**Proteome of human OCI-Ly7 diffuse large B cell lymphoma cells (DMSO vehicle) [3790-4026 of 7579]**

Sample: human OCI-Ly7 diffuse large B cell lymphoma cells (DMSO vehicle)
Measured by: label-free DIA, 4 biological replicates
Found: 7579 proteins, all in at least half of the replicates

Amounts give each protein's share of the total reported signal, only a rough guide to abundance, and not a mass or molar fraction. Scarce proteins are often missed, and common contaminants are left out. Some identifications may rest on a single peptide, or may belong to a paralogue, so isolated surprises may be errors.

PCNT – Pericentrin | 16 ppm
GPAA1 – GPI-anchor transamidase component GPAA1 | 16 ppm
ZCRB1 – Zinc finger CCHC-type and RNA-binding motif-containing protein 1 | 16 ppm
PEX3 – Peroxisomal biogenesis factor 3 | 16 ppm
GGPS1 – Geranylgeranyl pyrophosphate synthase | 16 ppm
RBMX2 – RNA-binding motif protein, X-linked 2 | 16 ppm
TRAFD1 – TRAF-type zinc finger domain-containing protein 1 | 16 ppm
ELP6 – Elongator complex protein 6 | 16 ppm
FOXRED1 – FAD-dependent oxidoreductase domain-containing protein 1 | 16 ppm
COG2 – Conserved oligomeric Golgi complex subunit 2 | 16 ppm
DNAJB6 – DnaJ homolog subfamily B member 6 | 16 ppm
WDR41 – WD repeat-containing protein 41 | 16 ppm
CAST – Calpastatin | 16 ppm
PTGES2 – Prostaglandin E synthase 2 | 16 ppm
CERT1 – Ceramide transfer protein | 16 ppm
DNAJB2 – DnaJ homolog subfamily B member 2 | 16 ppm
PTP4A1 – Protein tyrosine phosphatase type IVA 1 | 16 ppm
CD180 – CD180 antigen | 16 ppm
ASMTL – Probable bifunctional dTTP/UTP pyrophosphatase/methyltransferase protein | 16 ppm
CTSA – Lysosomal protective protein | 16 ppm
UBE4B – Ubiquitin conjugation factor E4 B | 16 ppm
CRIPT – Cysteine-rich PDZ-binding protein | 16 ppm
SLC9A7 – Sodium/hydrogen exchanger 7 | 16 ppm
SMG7 – Nonsense-mediated mRNA decay factor SMG7 | 16 ppm
RNF214 – RING finger protein 214 | 16 ppm
KANSL3 – KAT8 regulatory NSL complex subunit 3 | 16 ppm
TOR1B – Torsin-1B | 16 ppm
VPS41 – Vacuolar protein sorting-associated protein 41 homolog | 16 ppm
MRPL33 – Large ribosomal subunit protein bL33m | 16 ppm
RASAL1 – RasGAP-activating-like protein 1 | 16 ppm
ASDURF – ASNSD1 upstream open reading frame protein | 16 ppm
ZFP91 – E3 ubiquitin-protein ligase ZFP91 | 16 ppm
PDXDC1/PDXDC2P – Pyridoxal-dependent decarboxylase domain-containing protein 1 | 16 ppm
PRMT6 – Protein arginine N-methyltransferase 6 | 16 ppm
LMF2 – Lipase maturation factor 2 | 16 ppm
MYO5A – Unconventional myosin-Va | 16 ppm
GALNT7 – N-acetylgalactosaminyltransferase 7 | 16 ppm
GNS – N-acetylglucosamine-6-sulfatase | 16 ppm
NUFIP1 – FMR1-interacting protein NUFIP1 | 16 ppm
SRSF11 – Serine/arginine-rich splicing factor 11 | 16 ppm
STX17 – Syntaxin-17 | 16 ppm
RFWD3 – E3 ubiquitin-protein ligase RFWD3 | 15 ppm
DNASE2 – Deoxyribonuclease-2-alpha | 15 ppm
RNF149 – E3 ubiquitin-protein ligase RNF149 | 15 ppm
HDAC3 – Histone deacetylase 3 | 15 ppm
COG8 – Conserved oligomeric Golgi complex subunit 8 | 15 ppm
KLF16 – Krueppel-like factor 16 | 15 ppm
ASPM – Abnormal spindle-like microcephaly-associated protein | 15 ppm
VAC14 – Protein VAC14 homolog | 15 ppm
DDX55 – ATP-dependent RNA helicase DDX55 | 15 ppm
STXBP1 – Syntaxin-binding protein 1 | 15 ppm
CCDC117 – Coiled-coil domain-containing protein 117 | 15 ppm
P0DOX6 – Immunoglobulin mu heavy chain | 15 ppm
TMEM11 – Transmembrane protein 11, mitochondrial | 15 ppm
SLC4A2 – Anion exchange protein 2 | 15 ppm
GBA1 – Lysosomal acid glucosylceramidase | 15 ppm
AAGAB – Alpha- and gamma-adaptin-binding protein p34 | 15 ppm
RABGGTA – Geranylgeranyl transferase type-2 subunit alpha | 15 ppm
LMAN2L – VIP36-like protein | 15 ppm
NIPBL – Nipped-B-like protein | 15 ppm
USP19 – Ubiquitin carboxyl-terminal hydrolase 19 | 15 ppm
MARCHF5 – E3 ubiquitin-protein ligase MARCHF5 | 15 ppm
RABIF – Guanine nucleotide exchange factor MSS4 | 15 ppm
PPM1L – Protein phosphatase 1L | 15 ppm
DNTTIP1 – Deoxynucleotidyltransferase terminal-interacting protein 1 | 15 ppm
ACTR5 – Actin-related protein 5 | 15 ppm
OSBPL9 – Oxysterol-binding protein-related protein 9 | 15 ppm
BCAT2 – Branched-chain-amino-acid aminotransferase, mitochondrial | 15 ppm
GCSAM – Germinal center-associated signaling and motility protein | 15 ppm
CHAF1A – Chromatin assembly factor 1 subunit A | 15 ppm
COLGALT1 – Procollagen galactosyltransferase 1 | 15 ppm
PER3 – Period circadian protein homolog 3 | 15 ppm
CLCN7 – H(+)/Cl(-) exchange transporter 7 | 15 ppm
ACTR10 – Actin-related protein 10 | 15 ppm
DPM3 – Dolichol-phosphate mannosyltransferase subunit 3 | 15 ppm
EXOC1 – Exocyst complex component 1 | 15 ppm
PCDHB2 – Protocadherin beta-2 | 15 ppm
SDHC – Succinate dehydrogenase cytochrome b560 subunit, mitochondrial | 15 ppm
CSNK1D/CSNK1E – Casein kinase I isoform delta | 15 ppm
TMEM209 – Transmembrane protein 209 | 15 ppm
UBE2C – Ubiquitin-conjugating enzyme E2 C | 15 ppm
MTF2 – Metal-response element-binding transcription factor 2 | 15 ppm
KYAT3 – Kynurenine--oxoglutarate transaminase 3 | 15 ppm
DYNC1LI2 – Cytoplasmic dynein 1 light intermediate chain 2 | 15 ppm
GLE1 – mRNA export factor GLE1 | 15 ppm
NVL – Nuclear valosin-containing protein-like | 15 ppm
NUBP2 – Cytosolic Fe-S cluster assembly factor NUBP2 | 15 ppm
BIN1 – Myc box-dependent-interacting protein 1 | 15 ppm
RPRD1A – Regulation of nuclear pre-mRNA domain-containing protein 1A | 15 ppm
CDC6 – Cell division control protein 6 homolog | 15 ppm
DGLUCY – D-glutamate cyclase, mitochondrial | 15 ppm
ORC2 – Origin recognition complex subunit 2 | 15 ppm
DUSP12 – Dual specificity protein phosphatase 12 | 15 ppm
ZNF185 – Zinc finger protein 185 | 15 ppm
TRAPPC6A – Trafficking protein particle complex subunit 6A | 15 ppm
NSL1 – Kinetochore-associated protein NSL1 homolog | 15 ppm
UBIAD1 – UbiA prenyltransferase domain-containing protein 1 | 15 ppm
SMAD4 – Mothers against decapentaplegic homolog 4 | 15 ppm
AFTPH – Aftiphilin | 15 ppm
CALCOCO1 – Calcium-binding and coiled-coil domain-containing protein 1 | 15 ppm
STX8 – Syntaxin-8 | 15 ppm
MIA3 – Transport and Golgi organization protein 1 homolog | 15 ppm
TUBGCP6 – Gamma-tubulin complex component 6 | 15 ppm
PPP4R1 – Serine/threonine-protein phosphatase 4 regulatory subunit 1 | 15 ppm
TRAPPC11 – Trafficking protein particle complex subunit 11 | 15 ppm
FOXP1 – Forkhead box protein P1 | 15 ppm
DHX38 – Pre-mRNA-splicing factor ATP-dependent RNA helicase PRP16 | 15 ppm
UQCC2 – Ubiquinol-cytochrome c reductase complex assembly factor 2 | 15 ppm
TMEM177 – Transmembrane protein 177 | 15 ppm
CASP8 – Caspase-8 | 15 ppm
ALG1 – Chitobiosyldiphosphodolichol beta-mannosyltransferase | 15 ppm
NME6 – Nucleoside diphosphate kinase 6 | 15 ppm
FANCA – Fanconi anemia group A protein | 15 ppm
ELOVL1 – Very long chain fatty acid elongase 1 | 15 ppm
FAR1 – Fatty acyl-CoA reductase 1 | 15 ppm
HSPA4L – Heat shock 70 kDa protein 4L | 15 ppm
GPS2 – G protein pathway suppressor 2 | 15 ppm
TBP/TBPL2 – TATA-box-binding protein | 15 ppm
TAF6 – Transcription initiation factor TFIID subunit 6 | 15 ppm
BNIP1 – Vesicle transport protein SEC20 | 15 ppm
SMC6 – Structural maintenance of chromosomes protein 6 | 15 ppm
CHLSN – Protein cholesin | 15 ppm
MED12 – Mediator of RNA polymerase II transcription subunit 12 | 15 ppm
HSCB – Iron-sulfur cluster co-chaperone protein HscB | 15 ppm
KIDINS220 – Kinase D-interacting substrate of 220 kDa | 15 ppm
TSSC4 – U5 small nuclear ribonucleoprotein TSSC4 | 15 ppm
DHRS1 – Dehydrogenase/reductase SDR family member 1 | 15 ppm
USF2 – Upstream stimulatory factor 2 | 15 ppm
GSTZ1 – Maleylacetoacetate isomerase | 15 ppm
ENDOD1 – Endonuclease domain-containing 1 protein | 15 ppm
ALKBH2 – DNA oxidative demethylase ALKBH2 | 15 ppm
SRFBP1 – Serum response factor-binding protein 1 | 15 ppm
SLC25A33 – Solute carrier family 25 member 33 | 15 ppm
ZBTB33 – Transcriptional regulator Kaiso | 15 ppm
ITGB7 – Integrin beta-7 | 15 ppm
BPNT2 – Golgi-resident adenosine 3',5'-bisphosphate 3'-phosphatase | 15 ppm
PFDN6 – Prefoldin subunit 6 | 15 ppm
VTI1A – Vesicle transport through interaction with t-SNAREs homolog 1A | 15 ppm
ILVBL – 2-hydroxyacyl-CoA lyase 2 | 15 ppm
RCAN3 – Calcipressin-3 | 15 ppm
SMAD1/SMAD5/SMAD9 – Mothers against decapentaplegic homolog 1 | 15 ppm
CDYL – Chromodomain Y-like protein | 15 ppm
PXMP2 – Peroxisomal membrane protein 2 | 15 ppm
SELENOT – Thioredoxin reductase-like selenoprotein T | 15 ppm
UBE2A – Ubiquitin-conjugating enzyme E2 A | 15 ppm
TIMM29 – Mitochondrial import inner membrane translocase subunit Tim29 | 15 ppm
CPTP – Ceramide-1-phosphate transfer protein | 15 ppm
PKMYT1 – Membrane-associated tyrosine- and threonine-specific cdc2-inhibitory kinase | 15 ppm
AMDHD2 – N-acetylglucosamine-6-phosphate deacetylase | 14 ppm
MTCL1 – Microtubule cross-linking factor 1 | 14 ppm
SAP130 – Histone deacetylase complex subunit SAP130 | 14 ppm
VCPIP1 – Deubiquitinating protein VCPIP1 | 14 ppm
PHKA2 – Phosphorylase b kinase regulatory subunit alpha, liver isoform | 14 ppm
RAB43 – Ras-related protein Rab-43 | 14 ppm
TADA3 – Transcriptional adapter 3 | 14 ppm
QRSL1 – Glutamyl-tRNA(Gln) amidotransferase subunit A, mitochondrial | 14 ppm
OIP5 – Protein Mis18-beta | 14 ppm
ZKSCAN8 – Zinc finger protein with KRAB and SCAN domains 8 | 14 ppm
TAF9/TAF9B – Transcription initiation factor TFIID subunit 9 | 14 ppm
KPNA6 – Importin subunit alpha-7 | 14 ppm
PTPN22 – Tyrosine-protein phosphatase non-receptor type 22 | 14 ppm
CNTRL – Centriolin | 14 ppm
RABEP1 – Rab GTPase-binding effector protein 1 | 14 ppm
HSH2D – Hematopoietic SH2 domain-containing protein | 14 ppm
EEF2K – Eukaryotic elongation factor 2 kinase | 14 ppm
SRXN1 – Sulfiredoxin-1 | 14 ppm
SELENOK – Selenoprotein K | 14 ppm
WWP2/ITCH/WWP1 – NEDD4-like E3 ubiquitin-protein ligase WWP2 | 14 ppm
EVI2B – Protein EVI2B | 14 ppm
METTL14 – N(6)-adenosine-methyltransferase non-catalytic subunit METTL14 | 14 ppm
TOM1 – Target of Myb1 membrane trafficking protein | 14 ppm
NLRC3 – NLR family CARD domain-containing protein 3 | 14 ppm
ATG101 – Autophagy-related protein 101 | 14 ppm
AFG2A – ATPase family gene 2 protein homolog A | 14 ppm
GTF2H1 – General transcription factor IIH subunit 1 | 14 ppm
VMA21 – Vacuolar ATPase assembly integral membrane protein VMA21 | 14 ppm
TRIM38 – E3 ubiquitin-protein ligase TRIM38 | 14 ppm
TM9SF3 – Transmembrane 9 superfamily member 3 | 14 ppm
CMSS1 – Protein CMSS1 | 14 ppm
COMMD7 – COMM domain-containing protein 7 | 14 ppm
ADGRE5/ADGRE2 – Adhesion G protein-coupled receptor E5 | 14 ppm
FOXK2 – Forkhead box protein K2 | 14 ppm
ANAPC1 – Anaphase-promoting complex subunit 1 | 14 ppm
TATDN3 – Deoxyribonuclease TATDN3 | 14 ppm
CIAO2A – Cytosolic iron-sulfur assembly component 2A | 14 ppm
CCDC134 – Coiled-coil domain-containing protein 134 | 14 ppm
MT-ND4 – NADH-ubiquinone oxidoreductase chain 4 | 14 ppm
HPSE – Heparanase | 14 ppm
CEP76 – Centrosomal protein of 76 kDa | 14 ppm
SIPA1 – Signal-induced proliferation-associated protein 1 | 14 ppm
SMG9 – Nonsense-mediated mRNA decay factor SMG9 | 14 ppm
RNF25 – E3 ubiquitin-protein ligase RNF25 | 14 ppm
SELENOS – Selenoprotein S | 14 ppm
TRUB2 – Pseudouridylate synthase TRUB2, mitochondrial | 14 ppm
PYCARD – Apoptosis-associated speck-like protein containing a CARD | 14 ppm
FBXL18 – F-box/LRR-repeat protein 18 | 14 ppm
DVL2 – Segment polarity protein dishevelled homolog DVL-2 | 14 ppm
XRN1 – 5'-3' exoribonuclease 1 | 14 ppm
CASP8AP2 – CASP8-associated protein 2 | 14 ppm
AARS2 – Alanine--tRNA ligase, mitochondrial | 14 ppm
MLYCD – Malonyl-CoA decarboxylase, mitochondrial | 14 ppm
YIPF3 – Protein YIPF3 | 14 ppm
AKAP9 – A-kinase anchor protein 9 | 14 ppm
C1orf174 – UPF0688 protein C1orf174 | 14 ppm
MGAT2 – Alpha-1,6-mannosyl-glycoprotein 2-beta-N-acetylglucosaminyltransferase | 14 ppm
CEP41 – Centrosomal protein of 41 kDa | 14 ppm
ANKMY2 – Ankyrin repeat and MYND domain-containing protein 2 | 14 ppm
NELFE – Negative elongation factor E | 14 ppm
BACH2 – Transcription regulator protein BACH2 | 14 ppm
CIR1 – Corepressor interacting with RBPJ 1 | 14 ppm
CENPC – Centromere protein C | 14 ppm
SLC30A7 – Zinc transporter 7 | 14 ppm
COMMD9 – COMM domain-containing protein 9 | 14 ppm
DYNLL2 – Dynein light chain 2, cytoplasmic | 14 ppm
NUMB – Protein numb homolog | 14 ppm
RFX1 – MHC class II regulatory factor RFX1 | 14 ppm
INSR/IGF1R/INSRR – Insulin receptor | 14 ppm
PIP5K1A – Phosphatidylinositol 4-phosphate 5-kinase type-1 alpha | 14 ppm
L2HGDH – L-2-hydroxyglutarate dehydrogenase, mitochondrial | 14 ppm
NCF2 – Neutrophil cytosol factor 2 | 14 ppm
MLKL – Mixed lineage kinase domain-like protein | 14 ppm
MED24 – Mediator of RNA polymerase II transcription subunit 24 | 14 ppm
DAZAP1 – DAZ-associated protein 1 | 14 ppm
SZRD1 – SUZ RNA-binding domain-containing | 14 ppm
BACC1 – BPTF-associated chromatin complex component 1 | 14 ppm
MALSU1 – Mitochondrial assembly of ribosomal large subunit protein 1 | 14 ppm
IFT25 – Intraflagellar transport protein 25 homolog | 14 ppm
POMP – Proteasome maturation protein | 14 ppm
WNK2 – Serine/threonine-protein kinase WNK2 | 14 ppm
SHCBP1 – SHC SH2 domain-binding protein 1 | 14 ppm
HS1BP3 – HCLS1-binding protein 3 | 14 ppm
GNB1L – Guanine nucleotide-binding protein subunit beta-like protein 1 | 14 ppm
NAA20 – N-alpha-acetyltransferase 20 | 14 ppm
UPF3B – Regulator of nonsense transcripts 3B | 14 ppm
TAF7 – Transcription initiation factor TFIID subunit 7 | 14 ppm
DCTN5 – Dynactin subunit 5 | 14 ppm
SCYL2 – SCY1-like protein 2 | 14 ppm